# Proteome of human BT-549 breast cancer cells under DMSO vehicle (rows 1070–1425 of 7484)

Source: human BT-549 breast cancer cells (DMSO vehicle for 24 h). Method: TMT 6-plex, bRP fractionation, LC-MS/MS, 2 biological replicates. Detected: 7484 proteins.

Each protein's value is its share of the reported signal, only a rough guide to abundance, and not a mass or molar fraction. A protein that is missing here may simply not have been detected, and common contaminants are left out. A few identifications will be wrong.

symbol	name	abundance (ppm)
ALDOC	Fructose-bisphosphate aldolase C	250
PTPN11	Tyrosine-protein phosphatase non-receptor type 11	240
SMS	Spermine synthase	240
PLCB3	1-phosphatidylinositol 4,5-bisphosphate phosphodiesterase beta-3	240
HNRNPAB	Heterogeneous nuclear ribonucleoprotein A/B	240
WDR82	WD repeat-containing protein 82	240
DBI	Acyl-CoA-binding protein	240
NUP88	Nuclear pore complex protein Nup88	240
CCDC47	PAT complex subunit CCDC47	240
DNAJC8	DnaJ homolog subfamily C member 8	240
GRSF1	G-rich sequence factor 1	240
MRPS22	Small ribosomal subunit protein mS22	240
SGTA	Small glutamine-rich tetratricopeptide repeat-containing protein alpha	240
BAG3	BAG family molecular chaperone regulator 3	240
AIMP1	Aminoacyl tRNA synthase complex-interacting multifunctional protein 1	240
ATXN2	Ataxin-2	240
IDH3A	Isocitrate dehydrogenase [NAD] subunit alpha, mitochondrial	240
PHB1	Prohibitin 1	240
MARCKS	Myristoylated alanine-rich C-kinase substrate	240
SWAP70	Switch-associated protein 70	240
MDN1	Midasin	240
STXBP1	Syntaxin-binding protein 1	240
U2AF2	Splicing factor U2AF 65 kDa subunit	240
HMGCS1	Hydroxymethylglutaryl-CoA synthase, cytoplasmic	240
DARS2	Aspartate--tRNA ligase, mitochondrial	240
WDHD1	WD repeat and HMG-box DNA-binding protein 1	240
NUDT5	ADP-sugar pyrophosphatase	240
VDAC2	Non-selective voltage-gated ion channel VDAC2	240
ME2	NAD-dependent malic enzyme, mitochondrial	240
RPS7	Small ribosomal subunit protein eS7	240
GNA11	Guanine nucleotide-binding protein subunit alpha-11	240
AMPD2	AMP deaminase 2	240
SEC23A	Protein transport protein Sec23A	240
PKN2	Serine/threonine-protein kinase N2	240
GOT1	Aspartate aminotransferase, cytoplasmic	240
SERPINE2	Glia-derived nexin	240
CLPB	Mitochondrial disaggregase	240
SEPTIN8	Septin-8	240
TMPO	Lamina-associated polypeptide 2, isoform alpha	240
ILF2	Interleukin enhancer-binding factor 2	240
DLGAP5	Disks large-associated protein 5	240
ABCC1	Multidrug resistance-associated protein 1	240
HSDL2	Hydroxysteroid dehydrogenase-like protein 2	240
PRMT5	Protein arginine N-methyltransferase 5	240
STK24	Serine/threonine-protein kinase 24	240
XAB2	Pre-mRNA-splicing factor SYF1	240
RBM12	RNA-binding protein 12	240
PDIA5	Protein disulfide-isomerase A5	240
NUCB2	Nucleobindin-2	240
MTCL2	Microtubule cross-linking factor 2	240
PFKL	ATP-dependent 6-phosphofructokinase, liver type	240
SPECC1	Cytospin-B	240
ACADM	Medium-chain specific acyl-CoA dehydrogenase, mitochondrial	240
NIPBL	Nipped-B-like protein	240
SIN3A	Paired amphipathic helix protein Sin3a	240
HSPA2	Heat shock-related 70 kDa protein 2	240
RUFY1	RUN and FYVE domain-containing protein 1	240
FKBP15	FK506-binding protein 15	240
CAMK2D	Calcium/calmodulin-dependent protein kinase type II subunit delta	240
FHL1	Four and a half LIM domains protein 1	240
ACOT9	Acyl-coenzyme A thioesterase 9, mitochondrial	240
PRKAR2A	cAMP-dependent protein kinase type II-alpha regulatory subunit	240
PSMA6	Proteasome subunit alpha type-6	240
ATP6V1E1	V-type proton ATPase subunit E 1	240
GLG1	Golgi apparatus protein 1	240
TRNT1	CCA tRNA nucleotidyltransferase 1, mitochondrial	240
NCOA5	Nuclear receptor coactivator 5	240
KPNA1	Importin subunit alpha-5	240
AFG2A	ATPase family gene 2 protein homolog A	240
ELAVL1	ELAV-like protein 1	240
LAMB2	Laminin subunit beta-2	240
SNRPD2	Small nuclear ribonucleoprotein Sm D2	240
DNAJC13	DnaJ homolog subfamily C member 13	240
RNH1	Ribonuclease inhibitor	240
BCAR1	Breast cancer anti-estrogen resistance protein 1	240
ETF1	Eukaryotic peptide chain release factor subunit 1	230
NCOR2	Nuclear receptor corepressor 2	230
RAB13	Ras-related protein Rab-13	230
EML4	Echinoderm microtubule-associated protein-like 4	230
ACAA2	3-ketoacyl-CoA thiolase, mitochondrial	230
TOMM34	Mitochondrial import receptor subunit TOM34	230
SCARB2	Lysosome membrane protein 2	230
PUM3	Pumilio homolog 3	230
AK3	GTP:AMP phosphotransferase AK3, mitochondrial	230
QKI	KH domain-containing RNA-binding protein QKI	230
HARS2	Histidine--tRNA ligase, mitochondrial	230
SEPTIN11	Septin-11	230
HMGB3	High mobility group protein B3	230
PTPRF	Receptor-type tyrosine-protein phosphatase F	230
CLIC4	Chloride intracellular channel protein 4	230
FDPS	Farnesyl pyrophosphate synthase	230
RAB3GAP1	Rab3 GTPase-activating protein catalytic subunit	230
COL15A1	Collagen alpha-1(XV) chain	230
CAPZA1	F-actin-capping protein subunit alpha-1	230
AQR	RNA helicase aquarius	230
DNAJC2	DnaJ homolog subfamily C member 2	230
SSBP1	Single-stranded DNA-binding protein, mitochondrial	230
PRPF3	U4/U6 small nuclear ribonucleoprotein Prp3	230
RBM12B	RNA-binding protein 12B	230
ARHGEF10	Rho guanine nucleotide exchange factor 10	230
UCHL5	Ubiquitin carboxyl-terminal hydrolase isozyme L5	230
RPL37A	Large ribosomal subunit protein eL43	230
RPL34	Large ribosomal subunit protein eL34	230
ANK1	Ankyrin-1	230
SH3KBP1	SH3 domain-containing kinase-binding protein 1	230
RCN1	Reticulocalbin-1	230
CEP250	Centrosome-associated protein CEP250	230
CPT1A	Carnitine O-palmitoyltransferase 1, liver isoform	230
SQSTM1	Sequestosome-1	230
LIG3	DNA ligase 3	230
TBC1D9B	TBC1 domain family member 9B	230
MYDGF	Myeloid-derived growth factor	230
C4A	Complement C4-A	230
FUS	RNA-binding protein FUS	230
EXOC4	Exocyst complex component 4	230
PBK	Lymphokine-activated killer T-cell-originated protein kinase	230
NDUFS2	NADH dehydrogenase [ubiquinone] iron-sulfur protein 2, mitochondrial	230
FARP1	FERM, ARHGEF and pleckstrin domain-containing protein 1	230
EFL1	Elongation factor-like GTPase 1	230
ACAT2	Acetyl-CoA acetyltransferase, cytosolic	230
WDR3	WD repeat-containing protein 3	230
RBM4	RNA-binding protein 4	230
ILK	Scaffold protein ILK	230
GRPEL1	GrpE protein homolog 1, mitochondrial	230
CRNKL1	Crooked neck-like protein 1	230
LETM1	Mitochondrial proton/calcium exchanger protein	220
DDX19B	ATP-dependent RNA helicase DDX19B	220
THBS1	Thrombospondin-1	220
BICD2	Protein bicaudal D homolog 2	220
RNMT	mRNA cap guanine-N(7) methyltransferase	220
NDC80	Kinetochore protein NDC80 homolog	220
SNRPA1	U2 small nuclear ribonucleoprotein A'	220
CRTAP	Cartilage-associated protein	220
ASS1	Argininosuccinate synthase	220
CDV3	Protein CDV3 homolog	220
PSMA4	Proteasome subunit alpha type-4	220
FTSJ3	pre-rRNA 2'-O-ribose RNA methyltransferase FTSJ3	220
CLTA	Clathrin light chain A	220
ZC3H13	Zinc finger CCCH domain-containing protein 13	220
PPP1R13L	RelA-associated inhibitor	220
NAA10	N-alpha-acetyltransferase 10	220
CAPNS1	Calpain small subunit 1	220
PPIF	Peptidyl-prolyl cis-trans isomerase F, mitochondrial	220
ITGA6	Integrin alpha-6	220
NAP1L1	Nucleosome assembly protein 1-like 1	220
SRSF3	Serine/arginine-rich splicing factor 3	220
PIBF1	Progesterone-induced-blocking factor 1	220
UMPS	Uridine 5'-monophosphate synthase	220
THOC1	THO complex subunit 1	220
PTBP1	Polypyrimidine tract-binding protein 1	220
NCAPH	Condensin complex subunit 2	220
UFD1	Ubiquitin recognition factor in ER-associated degradation protein 1	220
USP48	Ubiquitin carboxyl-terminal hydrolase 48	220
GOLGA4	Golgin subfamily A member 4	220
DPP9	Dipeptidyl peptidase 9	220
MAP7D1	MAP7 domain-containing protein 1	220
FABP5	Fatty acid-binding protein 5	220
KIF13B	Kinesin-like protein KIF13B	220
GNAS	Guanine nucleotide-binding protein G(s) subunit alpha isoforms XLas	220
GCLM	Glutamate--cysteine ligase regulatory subunit	220
MAT2B	Methionine adenosyltransferase 2 subunit beta	220
PSMB5	Proteasome subunit beta type-5	220
CUL3	Cullin-3	220
LNPEP	Leucyl-cystinyl aminopeptidase	220
POLA1	DNA polymerase alpha catalytic subunit	220
CYFIP2	Cytoplasmic FMR1-interacting protein 2	220
ABR	Active breakpoint cluster region-related protein	220
IPO7	Importin-7	220
VIRMA	Protein virilizer homolog	220
MMP14	Matrix metalloproteinase-14	220
PHLDB2	Pleckstrin homology-like domain family B member 2	220
NBAS	NBAS subunit of NRZ tethering complex	220
RPS5	Small ribosomal subunit protein uS7	220
CPT2	Carnitine O-palmitoyltransferase 2, mitochondrial	220
RTF1	RNA polymerase-associated protein RTF1 homolog	220
SETX	Probable helicase senataxin	220
DSP	Desmoplakin	220
RPS21	Small ribosomal subunit protein eS21	220
AFDN	Afadin	220
ENSA	Alpha-endosulfine	220
VRK1	Serine/threonine-protein kinase VRK1	220
TBL2	Transducin beta-like protein 2	220
RPL36A	Large ribosomal subunit protein eL42	220
ZNF326	DBIRD complex subunit ZNF326	220
PBXIP1	Pre-B-cell leukemia transcription factor-interacting protein 1	220
PMPCA	Mitochondrial-processing peptidase subunit alpha	220
NEK9	Serine/threonine-protein kinase Nek9	220
SOD1	Superoxide dismutase [Cu-Zn]	220
PDLIM7	PDZ and LIM domain protein 7	220
PSME3	Proteasome activator complex subunit 3	220
NIPSNAP2	Protein NipSnap homolog 2	220
MAPRE1	Microtubule-associated protein RP/EB family member 1	220
LARP7	La-related protein 7	220
MTA1	Metastasis-associated protein MTA1	220
RRS1	Ribosome biogenesis regulatory protein homolog	220
ATM	Serine-protein kinase ATM	220
COL5A2	Collagen alpha-2(V) chain	220
ASAP1	Arf-GAP with SH3 domain, ANK repeat and PH domain-containing protein 1	220
CAMK4	Calcium/calmodulin-dependent protein kinase type IV	220
ZC3H11A	Zinc finger CCCH domain-containing protein 11A	220
GNL3	Guanine nucleotide-binding protein-like 3	220
ELAC2	Zinc phosphodiesterase ELAC protein 2	220
STAG2	Cohesin subunit SA-2	220
KPNA6	Importin subunit alpha-7	220
DNAJA2	DnaJ homolog subfamily A member 2	210
SNX9	Sorting nexin-9	210
TSNAX	Translin-associated protein X	210
NSDHL	Sterol-4-alpha-carboxylate 3-dehydrogenase, decarboxylating	210
STT3B	Dolichyl-diphosphooligosaccharide--protein glycosyltransferase subunit STT3B	210
RPAP3	RNA polymerase II-associated protein 3	210
AK4	Adenylate kinase 4, mitochondrial	210
STX5	Syntaxin-5	210
CTNNBL1	Beta-catenin-like protein 1	210
COL1A1	Collagen alpha-1(I) chain	210
RPL15	Large ribosomal subunit protein eL15	210
RPL11	Large ribosomal subunit protein uL5	210
SLC25A12	Electrogenic aspartate/glutamate antiporter SLC25A12, mitochondrial	210
SH3GL1	Endophilin-A2	210
APPL1	DCC-interacting protein 13-alpha	210
TWF1	Twinfilin-1	210
TMED10	Transmembrane emp24 domain-containing protein 10	210
RBM22	Pre-mRNA-splicing factor RBM22	210
MRTO4	mRNA turnover protein 4 homolog	210
CTSB	Cathepsin B	210
RPS17	Small ribosomal subunit protein eS17	210
PTMA	Prothymosin alpha	210
SEC23B	Protein transport protein Sec23B	210
RAB14	Ras-related protein Rab-14	210
WIPF2	WAS/WASL-interacting protein family member 2	210
IL6ST	Interleukin-6 receptor subunit beta	210
TWF2	Twinfilin-2	210
EHD1	EH domain-containing protein 1	210
PLEKHA5	Pleckstrin homology domain-containing family A member 5	210
RNF214	RING finger protein 214	210
TBCE	Tubulin-specific chaperone E	210
SCFD1	Sec1 family domain-containing protein 1	210
PDAP1	28 kDa heat- and acid-stable phosphoprotein	210
RPS25	Small ribosomal subunit protein eS25	210
DDX20	Probable ATP-dependent RNA helicase DDX20	210
ZC3H15	Zinc finger CCCH domain-containing protein 15	210
RPL27	Large ribosomal subunit protein eL27	210
CSTF1	Cleavage stimulation factor subunit 1	210
ELOA	Elongin-A	210
NHERF1	Na(+)/H(+) exchange regulatory cofactor NHE-RF1	210
SUCLG2	Succinate--CoA ligase [GDP-forming] subunit beta, mitochondrial	210
GOLM1	Golgi membrane protein 1	210
TMOD3	Tropomodulin-3	210
IKBIP	Inhibitor of nuclear factor kappa-B kinase-interacting protein	210
TTC1	Tetratricopeptide repeat protein 1	210
TAOK2	Serine/threonine-protein kinase TAO2	210
COPS2	COP9 signalosome complex subunit 2	210
IGF2BP3	Insulin-like growth factor 2 mRNA-binding protein 3	210
TMX1	Thioredoxin-related transmembrane protein 1	210
HLTF	Helicase-like transcription factor	210
DTYMK	Thymidylate kinase	210
SETD3	Actin-histidine N-methyltransferase	210
UPF2	Regulator of nonsense transcripts 2	210
PGM3	Phosphoacetylglucosamine mutase	210
UBAP2	Ubiquitin-associated protein 2	210
PSMD5	26S proteasome non-ATPase regulatory subunit 5	210
NNMT	Nicotinamide N-methyltransferase	210
GBA1	Lysosomal acid glucosylceramidase	210
BCL2L2	Bcl-2-like protein 2	210
WDR44	WD repeat-containing protein 44	200
SRSF9	Serine/arginine-rich splicing factor 9	200
CYFIP1	Cytoplasmic FMR1-interacting protein 1	200
CLIC1	Chloride intracellular channel protein 1	200
CSTF2T	Cleavage stimulation factor subunit 2 tau variant	200
TPX2	Targeting protein for Xklp2	200
CD2AP	CD2-associated protein	200
PPP2R5D	Serine/threonine-protein phosphatase 2A 56 kDa regulatory subunit delta isoform	200
CORO1B	Coronin-1B	200
SNX5	Sorting nexin-5	200
ERLIN2	Erlin-2	200
DRG1	Developmentally-regulated GTP-binding protein 1	200
NAPA	Alpha-soluble NSF attachment protein	200
ARHGEF12	Rho guanine nucleotide exchange factor 12	200
WASHC5	WASH complex subunit 5	200
ACOT1	Acyl-coenzyme A thioesterase 1	200
GRHPR	Glyoxylate reductase/hydroxypyruvate reductase	200
DIS3	Exosome complex exonuclease RRP44	200
PMPCB	Mitochondrial-processing peptidase subunit beta	200
NXF1	Nuclear RNA export factor 1	200
TMED9	Transmembrane emp24 domain-containing protein 9	200
LMAN2	Vesicular integral-membrane protein VIP36	200
MALT1	Mucosa-associated lymphoid tissue lymphoma translocation protein 1	200
NDRG1	Protein NDRG1	200
CHMP2B	Charged multivesicular body protein 2b	200
RAB6A	Ras-related protein Rab-6A	200
TBCB	Tubulin-folding cofactor B	200
STXBP3	Syntaxin-binding protein 3	200
TARDBP	TAR DNA-binding protein 43	200
MCCC2	Methylcrotonoyl-CoA carboxylase beta chain, mitochondrial	200
RFC4	Replication factor C subunit 4	200
RAP1GDS1	Rap1 GTPase-GDP dissociation stimulator 1	200
DENND4C	DENN domain-containing protein 4C	200
EIF2B1	Translation initiation factor eIF2B subunit alpha	200
MOV10	Helicase MOV-10	200
HMOX1	Heme oxygenase 1	200
NIT2	Omega-amidase NIT2	200
IMPA1	Inositol monophosphatase 1	200
UBE2O	(E3-independent) E2 ubiquitin-conjugating enzyme	200
FTO	Alpha-ketoglutarate-dependent dioxygenase FTO	200
CPSF6	Cleavage and polyadenylation specificity factor subunit 6	200
SRSF7	Serine/arginine-rich splicing factor 7	200
DHX36	ATP-dependent DNA/RNA helicase DHX36	200
PPWD1	Peptidylprolyl isomerase domain and WD repeat-containing protein 1	200
KDM1A	Lysine-specific histone demethylase 1A	200
AP1G1	AP-1 complex subunit gamma-1	200
DNAJC9	DnaJ homolog subfamily C member 9	200
GNE	Bifunctional UDP-N-acetylglucosamine 2-epimerase/N-acetylmannosamine kinase	200
FKBP1A	Peptidyl-prolyl cis-trans isomerase FKBP1A	200
PSMD14	26S proteasome non-ATPase regulatory subunit 14	200
RAB2A	Ras-related protein Rab-2A	200
RPS12	Small ribosomal subunit protein eS12	200
EIF3J	Eukaryotic translation initiation factor 3 subunit J	200
PTPRK	Receptor-type tyrosine-protein phosphatase kappa	200
ECH1	Delta(3,5)-Delta(2,4)-dienoyl-CoA isomerase, mitochondrial	200
EHD4	EH domain-containing protein 4	200
GPS1	COP9 signalosome complex subunit 1	200
RACGAP1	Rac GTPase-activating protein 1	200
ZMPSTE24	CAAX prenyl protease 1 homolog	200
HNRNPH3	Heterogeneous nuclear ribonucleoprotein H3	200
MRTFB	Myocardin-related transcription factor B	200
PHF3	PHD finger protein 3	200
GTF2F1	General transcription factor IIF subunit 1	200
RPLP2	Large ribosomal subunit protein P2	200
CCDC25	Coiled-coil domain-containing protein 25	200
CAP2	Adenylyl cyclase-associated protein 2	200
AP1M1	AP-1 complex subunit mu-1	200
DDX50	ATP-dependent RNA helicase DDX50	200
PARD3	Partitioning defective 3 homolog	200
TIPRL	TIP41-like protein	200
ARFGAP1	ADP-ribosylation factor GTPase-activating protein 1	200
BRD4	Bromodomain-containing protein 4	200
TUBA1C	Tubulin alpha-1C chain	200
TCEA1	Transcription elongation factor A protein 1	200
MLEC	Malectin	200
P3H1	Prolyl 3-hydroxylase 1	200
CNOT3	CCR4-NOT transcription complex subunit 3	200
ENO2	Gamma-enolase	190
NUFIP2	FMR1-interacting protein NUFIP2	190
ARF3	ADP-ribosylation factor 3	190
TRMT5	tRNA (guanine(37)-N(1))-methyltransferase	190
EGLN1	Egl nine homolog 1	190
METTL13	eEF1A lysine and N-terminal methyltransferase	190
ZMYM4	Zinc finger MYM-type protein 4	190
ACTL6A	Actin-like protein 6A	190
UQCRB	Cytochrome b-c1 complex subunit 7	190
RPL35	Large ribosomal subunit protein uL29	190
JUP	Junction plakoglobin	190
NCOA4	Nuclear receptor coactivator 4	190
NUP188	Nucleoporin NUP188	190
KIFBP	KIF-binding protein	190
SNX12	Sorting nexin-12	190
GMDS	GDP-mannose 4,6 dehydratase	190